Zfp266 – Zinc finger protein 266 in Rattus norvegicus

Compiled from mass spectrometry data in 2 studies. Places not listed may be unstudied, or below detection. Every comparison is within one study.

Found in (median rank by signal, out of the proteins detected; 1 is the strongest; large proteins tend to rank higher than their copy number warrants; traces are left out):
- neurointermediate lobe of pituitary; rank 5300 of 7800 (1 study)
- INS-1E cells; rank 6400 of 10000 (1 study)

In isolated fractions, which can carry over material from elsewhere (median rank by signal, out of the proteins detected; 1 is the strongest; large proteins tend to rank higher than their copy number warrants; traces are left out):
- INS-1E cells, nucleus; rank 2700 of 9300 (1 study)

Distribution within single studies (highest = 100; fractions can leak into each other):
- fractions of INS-1E cells: nucleus 100, membranes 17, whole 17, cytoplasm 9

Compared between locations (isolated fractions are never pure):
- nucleus vs total lysate — Rattus norvegicus INS-1E cells — 5.7-fold higher (n=3)